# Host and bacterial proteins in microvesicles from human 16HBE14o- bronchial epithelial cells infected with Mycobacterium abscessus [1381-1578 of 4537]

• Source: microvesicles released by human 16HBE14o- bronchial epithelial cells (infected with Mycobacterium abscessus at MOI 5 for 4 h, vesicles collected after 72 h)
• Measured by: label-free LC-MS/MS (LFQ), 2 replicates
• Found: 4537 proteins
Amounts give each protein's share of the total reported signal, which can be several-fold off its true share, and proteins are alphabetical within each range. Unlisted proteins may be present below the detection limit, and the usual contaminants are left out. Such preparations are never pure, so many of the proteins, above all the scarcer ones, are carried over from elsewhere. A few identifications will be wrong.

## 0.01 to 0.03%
• Actin-related protein 2/3 complex subunit 5 (ARPC5) [O15511] from Homo sapiens	annotated in: cytoplasm and cytoskeleton
• Aspartate--tRNA(Asp/Asn) ligase (aspS) [B1MCH3] from Mycobacteroides abscessus	annotated in: cytoplasm
• ATPase family AAA domain-containing protein 3A (ATAD3A) [Q9NVI7] from Homo sapiens	annotated in: mitochondrion
• ATP synthase F(1) complex subunit delta, mitochondrial (ATP5F1D) [P30049] from Homo sapiens	annotated in: mitochondrion
• V-type proton ATPase subunit B, brain isoform (ATP6V1B2) [P21281] from Homo sapiens	annotated in: apical cell membrane and melanosome
• Large ribosomal subunit assembly factor BipA (bipA) [B1MLH1] from Mycobacteroides abscessus
• Mitotic checkpoint protein BUB3 (BUB3) [O43684] from Homo sapiens	annotated in: nucleus and chromosome
• Carboxylic acid reductase (car) [B1MLD7] from Mycobacteroides abscessus
• Leukocyte surface antigen CD47 (CD47) [Q08722] from Homo sapiens	annotated in: cell membrane
• MICOS complex subunit MIC19 (CHCHD3) [Q9NX63] from Homo sapiens	annotated in: mitochondrion and cytoplasm
• Coatomer subunit beta' (COPB2) [P35606] from Homo sapiens	annotated in: cytoplasm and cytosol
• Casein kinase II subunit beta (CSNK2B) [P67870] from Homo sapiens	annotated in: nucleus
• Dipeptidyl peptidase 1 (CTSC) [P53634] from Homo sapiens	annotated in: lysosome
• Src substrate cortactin (CTTN) [Q14247] from Homo sapiens	annotated in: cytoplasm and cytoskeleton
• NADH-cytochrome b5 reductase 3 (CYB5R3) [P00387] from Homo sapiens	annotated in: endoplasmic reticulum and mitochondrion
• Dolichyl-diphosphooligosaccharide--protein glycosyltransferase subunit DAD1 (DAD1) [P61803] from Homo sapiens	annotated in: endoplasmic reticulum
• DAZ-associated protein 1 (DAZAP1) [Q96EP5] from Homo sapiens	annotated in: cytoplasm and nucleus
• Nucleolar RNA helicase 2 (DDX21) [Q9NR30] from Homo sapiens	annotated in: nucleus and nucleolus
• Diablo IAP-binding mitochondrial protein (DIABLO) [Q9NR28] from Homo sapiens	annotated in: mitochondrion and cytoplasm
• Protein diaphanous homolog 1 (DIAPH1) [O60610] from Homo sapiens	annotated in: cell membrane and cell projection
• Eukaryotic translation elongation factor 1 epsilon-1 (EEF1E1) [O43324] from Homo sapiens	annotated in: cytoplasm and cytosol
• Eukaryotic translation initiation factor 3 subunit D (EIF3D) [O15371] from Homo sapiens	annotated in: cytoplasm
• Eukaryotic translation initiation factor 3 subunit I (EIF3I) [Q13347] from Homo sapiens	annotated in: cytoplasm
• Eukaryotic translation initiation factor 3 subunit J (EIF3J) [O75822] from Homo sapiens	annotated in: cytoplasm
• Eukaryotic translation initiation factor 3 subunit M (EIF3M) [Q7L2H7] from Homo sapiens	annotated in: cytoplasm
• ELAV-like protein 1 (ELAVL1) [Q15717] from Homo sapiens	annotated in: cytoplasm and nucleus
• Exocyst complex component 7 (EXOC7) [Q9UPT5] from Homo sapiens	annotated in: cytoplasm and cytosol
• Bifunctional protein FolD (folD) [B1MG21] from Mycobacteroides abscessus
• RNA-binding protein FXR1 (FXR1) [P51114] from Homo sapiens	annotated in: cytoplasm and cytoplasmic ribonucleoprotein granule
• Ras GTPase-activating protein-binding protein 2 (G3BP2) [Q9UN86] from Homo sapiens	annotated in: cytoplasm and stress granule
• Rab GDP dissociation inhibitor beta (GDI2) [P50395] from Homo sapiens	annotated in: cytoplasm and membrane
• GMP synthase [glutamine-hydrolyzing] (GMPS) [P49915] from Homo sapiens	annotated in: cytoplasm and cytosol
• Glucosamine 6-phosphate N-acetyltransferase (GNPNAT1) [Q96EK6] from Homo sapiens	annotated in: Golgi and endosome membrane
• Heterogeneous nuclear ribonucleoprotein A0 (HNRNPA0) [Q13151] from Homo sapiens	annotated in: nucleus
• Heterogeneous nuclear ribonucleoprotein U-like protein 2 (HNRNPUL2) [Q1KMD3] from Homo sapiens	annotated in: nucleus
• Integrin alpha-6 (ITGA6) [P23229] from Homo sapiens	annotated in: cell membrane
• Kinesin-like protein KIF14 (KIF14) [Q15058] from Homo sapiens	annotated in: nucleus and cytoplasm
• Leucine--tRNA ligase, cytoplasmic (LARS1) [Q9P2J5] from Homo sapiens	annotated in: cytoplasm
• 3-isopropylmalate dehydrogenase (leuB) [B1MDR0] from Mycobacteroides abscessus
• Protein ERGIC-53 (LMAN1) [P49257] from Homo sapiens	annotated in: endoplasmic reticulum and Golgi
• non-specific serine/threonine protein kinase (MAB_0034c) [B1ME72] from Mycobacteroides abscessus
• Probable NADH-dependent glutamate synthase (Small subunit) GltD (MAB_0092) [B1MEC8] from Mycobacteroides abscessus
• UDP-galactopyranose mutase (MAB_0170) [B1MEK6] from Mycobacteroides abscessus
• Citrate synthase CitA (MAB_0932c) [B1MJ68] from Mycobacteroides abscessus
• UTP--glucose-1-phosphate uridylyltransferase (MAB_1086) [B1MK84] from Mycobacteroides abscessus
• DGQHR domain-containing protein (MAB_1099c) [B1MK96] from Mycobacteroides abscessus
• Transcriptional regulator, MazG family (MAB_1158) [B1MKF4] from Mycobacteroides abscessus
• CsbD-like domain-containing protein (MAB_1241c) [B1MKN7] from Mycobacteroides abscessus
• Thioredoxin domain-containing protein (MAB_1465) [B1MLX4] from Mycobacteroides abscessus
• Short chain dehydrogenase/reductase (MAB_1537c) [B1MMR0] from Mycobacteroides abscessus
• Diacylglycerol O-acyltransferase (MAB_1917) [B1MNU9] from Mycobacteroides abscessus
• cytochrome-c oxidase (MAB_1961) [B1MNZ2] from Mycobacteroides abscessus
• Activator of Hsp90 ATPase homologue 1/2-like C-terminal domain-containing protein (MAB_1989c) [B1MP20] from Mycobacteroides abscessus
• SCP2 domain-containing protein (MAB_2083) [B1MPB3] from Mycobacteroides abscessus
• Polyketide synthase MbtD (MAB_2119c) [B1MPE9] from Mycobacteroides abscessus
• Methionine synthase (MAB_2129) [B1MPF9] from Mycobacteroides abscessus
• Hypothetical low molecular weight antigen Mtb12 (MAB_2161c) [B1MAH1] from Mycobacteroides abscessus
• Hypothetical glycosyl transferase (MAB_2182c) [B1MAJ2] from Mycobacteroides abscessus
• Probable cobalamin biosynthesis protein CobN (MAB_2201) [B1MAL1] from Mycobacteroides abscessus
• Formyltransferase (MAB_2260) [B1MAS0] from Mycobacteroides abscessus
• Short-chain dehydrogenase/reductase (MAB_2325) [B1MAY5] from Mycobacteroides abscessus
• Possible luciferase-like oxidoreductase (MAB_2431c) [B1MB91] from Mycobacteroides abscessus
• Luciferase-like domain-containing protein (MAB_2449) [B1MBA9] from Mycobacteroides abscessus
• Probable monooxygenase (MAB_2477c) [B1MBD7] from Mycobacteroides abscessus
• shikimate dehydrogenase (NADP(+)) (MAB_2848c) [B1MCF6] from Mycobacteroides abscessus
• Pyruvate carboxylase (MAB_3267c) [B1MDM4] from Mycobacteroides abscessus
• Acetolactate synthase small subunit (MAB_3322c) [B1MDS9] from Mycobacteroides abscessus
• FAS1-like dehydratase domain-containing protein (MAB_3996) [B1MHI9] from Mycobacteroides abscessus
• DUF2505 domain-containing protein (MAB_4067) [B1MHQ9] from Mycobacteroides abscessus
• Probable exodeoxyribonuclease III protein XthA (MAB_4189) [B1MIP1] from Mycobacteroides abscessus
• Phosphate acetyltransferase (MAB_4226c) [B1MIS8] from Mycobacteroides abscessus
• Rhodanese domain-containing protein (MAB_4243c) [B1MIU5] from Mycobacteroides abscessus
• Putative S-adenosyl-L-methionine-dependent methyltransferase MAB_4328c (MAB_4328c) [B1MJP3] from Mycobacteroides abscessus
• Mce family protein (MAB_4597c) [B1ML21] from Mycobacteroides abscessus
• Mce family protein (MAB_4598c) [B1ML22] from Mycobacteroides abscessus
• Possible beta-1,3-glucanase (MAB_4740) [B1MM23] from Mycobacteroides abscessus
• DUF4393 domain-containing protein (MAB_4927) [B1MML0] from Mycobacteroides abscessus
• Integral membrane protein MviN (MAB_4937) [B1MMM0] from Mycobacteroides abscessus
• Dual specificity mitogen-activated protein kinase kinase 1 (MAP2K1) [Q02750] from Homo sapiens	annotated in: cytoplasm and cytoskeleton
• Dual specificity mitogen-activated protein kinase kinase 3 (MAP2K3) [P46734] from Homo sapiens
• DNA replication licensing factor MCM5 (MCM5) [P33992] from Homo sapiens	annotated in: nucleus and chromosome
• DNA replication licensing factor MCM6 (MCM6) [Q14566] from Homo sapiens	annotated in: nucleus and chromosome
• Unconventional myosin-VI (MYO6) [Q9UM54] from Homo sapiens	annotated in: Golgi and nucleus
• N-alpha-acetyltransferase 15, NatA auxiliary subunit (NAA15) [Q9BXJ9] from Homo sapiens	annotated in: cytoplasm and nucleus
• Sterol-4-alpha-carboxylate 3-dehydrogenase, decarboxylating (NSDHL) [Q15738] from Homo sapiens	annotated in: endoplasmic reticulum and lipid droplet
• Vesicle-fusing ATPase (NSF) [P46459] from Homo sapiens	annotated in: cytoplasm
• Oligoribonuclease (orn) [B1MMQ6] from Mycobacteroides abscessus
• PDZ and LIM domain protein 5 (PDLIM5) [Q96HC4] from Homo sapiens	annotated in: postsynaptic density and presynapse
• Inorganic pyrophosphatase 2, mitochondrial (PPA2) [Q9H2U2] from Homo sapiens	annotated in: mitochondrion
• Peptidyl-prolyl cis-trans isomerase F, mitochondrial (PPIF) [P30405] from Homo sapiens	annotated in: mitochondrion
• Peroxiredoxin-4 (PRDX4) [Q13162] from Homo sapiens	annotated in: cytoplasm and endoplasmic reticulum
• Peptide chain release factor 2 (prfB) [B1MEU8] from Mycobacteroides abscessus	annotated in: cytoplasm
• Proteasome subunit beta type-8 (PSMB8) [P28062] from Homo sapiens	annotated in: cytoplasm and nucleus
• 26S proteasome non-ATPase regulatory subunit 8 (PSMD8) [P48556] from Homo sapiens
• Phosphoribosylformylglycinamidine cyclo-ligase (purM) [B1MI02] from Mycobacteroides abscessus
• Formate-dependent phosphoribosylglycinamide formyltransferase (purT) [B1MKI7] from Mycobacteroides abscessus
• Ras-related C3 botulinum toxin substrate 2 (RAC2) [P15153] from Homo sapiens	annotated in: cytoplasm
• Ran GTPase-activating protein 1 (RANGAP1) [P46060] from Homo sapiens	annotated in: cytoplasm and nucleus
• Histone-binding protein RBBP7 (RBBP7) [Q16576] from Homo sapiens	annotated in: nucleus
• Protein RCC2 (RCC2) [Q9P258] from Homo sapiens	annotated in: nucleus and nucleolus
• Receptor expression-enhancing protein 5 (REEP5) [Q00765] from Homo sapiens	annotated in: endoplasmic reticulum and sarcoplasmic reticulum membrane
• Sterol carrier protein 2 (SCP2) [P22307] from Homo sapiens	annotated in: peroxisome and cytoplasm
• Secernin-1 (SCRN1) [Q12765] from Homo sapiens	annotated in: cytoplasm
• Stromal cell-derived factor 2-like protein 1 (SDF2L1) [Q9HCN8] from Homo sapiens	annotated in: endoplasmic reticulum
• Signal peptidase complex catalytic subunit SEC11A (SEC11A) [P67812] from Homo sapiens	annotated in: endoplasmic reticulum
• Plasminogen activator inhibitor 2 (SERPINB2) [P05120] from Homo sapiens	annotated in: cytoplasm and secreted
• Serine--tRNA ligase (serS) [B1MEI9] from Mycobacteroides abscessus	annotated in: cytoplasm
• U1 small nuclear ribonucleoprotein A (SNRPA) [P09012] from Homo sapiens	annotated in: nucleus
• Spectrin beta chain, non-erythrocytic 5 (SPTBN5) [Q9NRC6] from Homo sapiens	annotated in: cytoplasm and cytoskeleton
• Spermidine synthase (SRM) [P19623] from Homo sapiens
• Serine/arginine-rich splicing factor 2 (SRSF2) [Q01130] from Homo sapiens	annotated in: nucleus and nucleoplasm
• Syntaxin-5 (STX5) [Q13190] from Homo sapiens	annotated in: endoplasmic reticulum and Golgi
• Surfeit locus protein 4 (SURF4) [O15260] from Homo sapiens	annotated in: endoplasmic reticulum and Golgi
• Homoserine kinase (thrB) [B1MLU6] from Mycobacteroides abscessus	annotated in: cytoplasm
• Tight junction protein 1 (TJP1) [Q07157] from Homo sapiens	annotated in: cell membrane and cell junction
• Tight junction protein 2 (TJP2) [Q9UDY2] from Homo sapiens	annotated in: cell junction and adherens junction
• Thymidine kinase, cytosolic (TK1) [P04183] from Homo sapiens	annotated in: cytoplasm
• Transmembrane 9 superfamily member 3 (TM9SF3) [Q9HD45] from Homo sapiens	annotated in: membrane
• Tubulin--tyrosine ligase-like protein 12 (TTLL12) [Q14166] from Homo sapiens	annotated in: cytoplasm and midbody
• Thioredoxin domain-containing protein 5 (TXNDC5) [Q8NBS9] from Homo sapiens	annotated in: endoplasmic reticulum
• General vesicular transport factor p115 (USO1) [O60763] from Homo sapiens	annotated in: cytoplasm and cytosol
• Synaptic vesicle membrane protein VAT-1 homolog (VAT1) [Q99536] from Homo sapiens	annotated in: cytoplasm and mitochondrion
• Tyrosine-protein kinase Yes (YES1) [P07947] from Homo sapiens	annotated in: cell membrane and cytoplasm
• CAAX prenyl protease 1 homolog (ZMPSTE24) [O75844] from Homo sapiens	annotated in: endoplasmic reticulum and nucleus

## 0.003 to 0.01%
• Actin-like protein 6A (ACTL6A) [O96019] from Homo sapiens	annotated in: nucleus
• Adenylate kinase isoenzyme 1 (AK1) [P00568] from Homo sapiens	annotated in: cytoplasm
• Coatomer subunit delta (ARCN1) [P48444] from Homo sapiens	annotated in: cytoplasm and Golgi
• ADP-ribosylation factor 6 (ARF6) [P62330] from Homo sapiens	annotated in: cytoplasm and cytosol
• Chorismate synthase (aroC) [B1MCF1] from Mycobacteroides abscessus
• Actin-related protein 2/3 complex subunit 3 (ARPC3) [O15145] from Homo sapiens	annotated in: cytoplasm and cytoskeleton
• ATP synthase peripheral stalk subunit F6, mitochondrial (ATP5PF) [P18859] from Homo sapiens	annotated in: mitochondrion
• Ataxin-10 (ATXN10) [Q9UBB4] from Homo sapiens	annotated in: cytoplasm and perinuclear region
• Multifunctional protein CAD (CAD) [P27708] from Homo sapiens	annotated in: cytoplasm and nucleus
• Cyanate hydratase (cynS) [B1MJG2] from Mycobacteroides abscessus
• Drebrin (DBN1) [Q16643] from Homo sapiens	annotated in: cytoplasm and cell projection
• Cytoplasmic dynein 1 intermediate chain 2 (DYNC1I2) [Q13409] from Homo sapiens	annotated in: cytoplasm and cytoskeleton
• Enhancer of mRNA-decapping protein 4 (EDC4) [Q6P2E9] from Homo sapiens	annotated in: cytoplasm and p-body
• Eukaryotic translation initiation factor 5B (EIF5B) [O60841] from Homo sapiens	annotated in: cytoplasm
• FAS-associated factor 2 (FAF2) [Q96CS3] from Homo sapiens	annotated in: cytoplasm and lipid droplet
• Filamin-C (FLNC) [Q14315] from Homo sapiens	annotated in: cytoplasm and membrane
• Fibronectin (FN1) [P02751] from Homo sapiens	annotated in: secreted and extracellular space
• ATP-dependent zinc metalloprotease FtsH (ftsH) [B1MGU8] from Mycobacteroides abscessus
• Glycerol kinase (glpK) [B1MFT1] from Mycobacteroides abscessus
• Glutaredoxin-3 (GLRX3) [O76003] from Homo sapiens	annotated in: cytoplasm and cytosol
• GMP reductase (guaB1) [B1MB72] from Mycobacteroides abscessus
• Vigilin (HDLBP) [Q00341] from Homo sapiens	annotated in: cytoplasm and nucleus
• Heme oxygenase 2 (HMOX2) [P30519] from Homo sapiens	annotated in: microsome membrane and endoplasmic reticulum
• Leukotriene A-4 hydrolase (LTA4H) [P09960] from Homo sapiens	annotated in: cytoplasm
• ESX secretion-associated protein EspG (MAB_0147c) [B1MEI3] from Mycobacteroides abscessus
• Catalase (MAB_0351) [B1MFQ0] from Mycobacteroides abscessus
• Probable alcohol dehydrogenase, zinc-containing (MAB_0983c) [B1MJB9] from Mycobacteroides abscessus
• Short-chain dehydrogenase/reductase (MAB_1039) [B1MJH3] from Mycobacteroides abscessus
• PASTA domain-containing protein (MAB_1117c) [B1MKB3] from Mycobacteroides abscessus
• Conserved hypothetical transmembrane protein (MAB_1371) [B1MLN0] from Mycobacteroides abscessus
• Oxidoreductase (MAB_1398c) [B1MLQ7] from Mycobacteroides abscessus
• thioredoxin-dependent peroxiredoxin (MAB_1515c) [B1MMN9] from Mycobacteroides abscessus
• DNA-binding protein (MAB_1990) [B1MP21] from Mycobacteroides abscessus
• Phenyloxazoline synthase MbtB (MAB_2124) [B1MPF4] from Mycobacteroides abscessus
• Proteasome accessory factor PafA2 (MAB_2170) [B1MAI0] from Mycobacteroides abscessus
• Probable polyketide synthase (MAB_2212) [B1MAM2] from Mycobacteroides abscessus
• Probable peptidase (MAB_2225c) [B1MAN5] from Mycobacteroides abscessus
• Glutathione peroxidase (MAB_2579) [B1MBN9] from Mycobacteroides abscessus
• Nicotinate-nucleotide pyrophosphorylase [carboxylating] (MAB_2672c) [B1MBY1] from Mycobacteroides abscessus
• Acyltransferase (MAB_2895c) [B1MCK3] from Mycobacteroides abscessus
• Probable geranylgeranyl reductase (MAB_3406) [B1ME13] from Mycobacteroides abscessus
• Succinate-semialdehyde dehydrogenase (MAB_3471) [B1MEU1] from Mycobacteroides abscessus
• Probable acyl-CoA dehydrogenase (MAB_3486) [B1MEV6] from Mycobacteroides abscessus
• Probable acyl-CoA dehydrogenase (MAB_3487) [B1MEV7] from Mycobacteroides abscessus
• EccD-like transmembrane domain-containing protein (MAB_3757) [B1MG86] from Mycobacteroides abscessus
• L,D-TPase catalytic domain-containing protein (MAB_4537c) [B1MKW1] from Mycobacteroides abscessus
• Probable O-methyltransferase (MAB_4548) [B1MKX2] from Mycobacteroides abscessus
• Probable oxidoreductase (MAB_4603c) [B1ML27] from Mycobacteroides abscessus
• Mitogen-activated protein kinase 1 (MAPK1) [P28482] from Homo sapiens	annotated in: cytoplasm and cytoskeleton
• O-succinylhomoserine sulfhydrylase (metZ) [B1MIU4] from Mycobacteroides abscessus
• Peptide methionine sulfoxide reductase MsrA (msrA) [B1MEF6] from Mycobacteroides abscessus
• Unconventional myosin-Ie (MYO1E) [Q12965] from Homo sapiens	annotated in: cytoplasm and cytoskeleton
• Nuclear autoantigenic sperm protein (NASP) [P49321] from Homo sapiens	annotated in: cytoplasm and nucleus
• Protein NDRG3 (NDRG3) [Q9UGV2] from Homo sapiens
• Proteasome subunit beta (prcB) [B1MAI2] from Mycobacteroides abscessus	annotated in: cytoplasm
• Ribose-phosphate pyrophosphokinase 1 (PRPS1) [P60891] from Homo sapiens
• Proteasome subunit beta type-3 (PSMB3) [P49720] from Homo sapiens	annotated in: cytoplasm and nucleus
• N5-carboxyaminoimidazole ribonucleotide mutase (purE) [B1MF87] from Mycobacteroides abscessus
• Glutamine--tRNA ligase (QARS1) [P47897] from Homo sapiens	annotated in: cytoplasm and cytosol
• RNA-binding protein 8A (RBM8A) [Q9Y5S9] from Homo sapiens	annotated in: nucleus and cytoplasm
• Reticulocalbin-2 (RCN2) [Q14257] from Homo sapiens	annotated in: endoplasmic reticulum
• Ribonuclease PH (rph) [B1MLZ3] from Mycobacteroides abscessus
• Ribosomal protein S6 kinase alpha-3 (RPS6KA3) [P51812] from Homo sapiens	annotated in: nucleus and cytoplasm
• RNA transcription, translation and transport factor protein (RTRAF) [Q9Y224] from Homo sapiens	annotated in: nucleus and cytoplasm
• Protein S100-A13 (S100A13) [Q99584] from Homo sapiens	annotated in: cytoplasm and secreted
• Protein SEC13 homolog (SEC13) [P55735] from Homo sapiens	annotated in: cytoplasmic vesicle and copii-coated vesicle membrane
• Structural maintenance of chromosomes protein 4 (SMC4) [Q9NTJ3] from Homo sapiens	annotated in: nucleus and cytoplasm
• Sorbitol dehydrogenase (SORD) [Q00796] from Homo sapiens	annotated in: mitochondrion and cell projection
• Signal recognition particle 14 kDa protein (SRP14) [P37108] from Homo sapiens	annotated in: cytoplasm
• Dolichyl-diphosphooligosaccharide--protein glycosyltransferase subunit STT3A (STT3A) [P46977] from Homo sapiens	annotated in: endoplasmic reticulum
• Synaptophysin like 1 (SYPL1) [C9JYN0] from Homo sapiens
• Cellular tumor antigen p53 (TP53) [P04637] from Homo sapiens	annotated in: cytoplasm and nucleus
• Cytochrome b-c1 complex subunit Rieske, mitochondrial (UQCRFS1/UQCRFS1P1) [P47985] from Homo sapiens	annotated in: mitochondrion
• Vacuolar protein sorting-associated protein 29 (VPS29) [Q9UBQ0] from Homo sapiens	annotated in: cytoplasm and membrane